# HSP70-3 (Heat shock 70 kDa protein 3), Arabidopsis thaliana [O65719]

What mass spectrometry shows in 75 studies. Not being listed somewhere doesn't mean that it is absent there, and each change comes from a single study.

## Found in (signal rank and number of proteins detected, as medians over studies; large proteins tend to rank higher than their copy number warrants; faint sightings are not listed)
  leaf epidermis  #43 of 3700 (1 study)
  seedling (Arabidopsis thaliana with Actinacidiphila cocklensis)  #74 of 2400 (1 study)
  seedling (Arabidopsis thaliana with Actinacidiphila bryophytorum)  #76 of 2400 (1 study)
  mature pollen  #110 of 3700 (1 study)
  cell suspension culture  #130 of 4800 (1 study)
  leaf epidermis (Arabidopsis thaliana with Fusarium graminearum)  #140 of 3600 (1 study)
  seedling  #280 of 3800 (20 studies, middle half 190 to 600)
  rosette  #250 of 2500 (5 studies, 30 to 550)
  whole plant  #360 of 4600 (5 studies, 27 to 1900)
  cultured cells  #320 of 3500 (3 studies, 9 to 410)
  leaf  #280 of 2300 (16 studies, middle half 190 to 350)
  root  #520 of 4800 (7 studies, 8 to 1500)
  shoot  #500 of 4400 (5 studies, 46 to 1600)
  seed  #660 of 7800 (1 study)
  leaf trichomes  #260 of 940 (1 study)
  embryo  #700 of 1900 (1 study)

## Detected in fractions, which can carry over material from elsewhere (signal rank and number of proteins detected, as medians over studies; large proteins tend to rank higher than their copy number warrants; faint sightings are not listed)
  cell suspension culture, soluble fraction  #210 of 6000 (1 study)
  cultured cells, clathrin-coated vesicles  #210 of 3400 (1 study)
  leaf, apoplastic fluid  #130 of 1300 (1 study)
  leaf, ammonium sulfate fraction  #160 of 1300 (1 study)
  inflorescence, nuclei-enriched extract  #260 of 3200 (1 study)
  cotyledon, soluble fraction  #240 of 1800 (1 study)
  leaf, cell wall  #290 of 2300 (1 study)
  leaf, soluble fraction  #280 of 2000 (2 studies, 240 to 320)
  hypocotyl, cytosol  #400 of 2900 (1 study)
  leaf, membranes  #350 of 2000 (2 studies, 260 to 440)
  leaf, Golgi apparatus  #220 of 730 (1 study)
  chloroplasts  #520 of 3700 (1 study)
  root, plasma membrane  #690 of 4800 (1 study)
  shoot, thylakoids  #780 of 2600 (1 study)
  seed, monosomes  #1400 of 6300 (1 study)

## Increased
  apoplastic cell wall-associated proteins extracted with CaCl2 from rosettes of Arabidopsis thaliana accession Col-0 | cold acclimation vs non-acclimated | 3.3x (n=4)
  seedlings of Arabidopsis thaliana Col-0 | gun1-101 clpc1 double mutant (20 days) vs wild type (11 days) | 2x (n=3)
  Arabidopsis thaliana plants | nitrogen starvation vs control with nitrogen, in atg7 knockout | 1.5x (n=4)
  Arabidopsis thaliana plants | nitrogen starvation vs control with nitrogen, in atg8 nine-gene mutant | 1.5x (n=4)

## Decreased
  seeds of Arabidopsis thaliana accession Cvi-0 vs seeds of Arabidopsis thaliana accession Col-0 | Cvi-0 vs Col-0, imbibed seeds, monosomal fraction | 2.6x (n=3)

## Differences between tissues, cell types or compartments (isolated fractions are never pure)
  Arabidopsis thaliana | purified trichomes vs trichome-depleted leaf | 3.4x lower (n=4)

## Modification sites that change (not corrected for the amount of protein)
  K563 ubiquitination (K-ε-GG) (O65719): 10-day-old Arabidopsis thaliana seedlings | dexamethasone (10 µM, 6 h, VND7 induction) vs mock, in VND7-VP16-GR line | 2x higher (n=4)
  K567 ubiquitination (K-ε-GG) (O65719): 10-day-old Arabidopsis thaliana seedlings | dexamethasone (10 µM, 6 h, VND7 induction) vs mock, in VND7-VP16-GR line | 1.6x higher (n=4)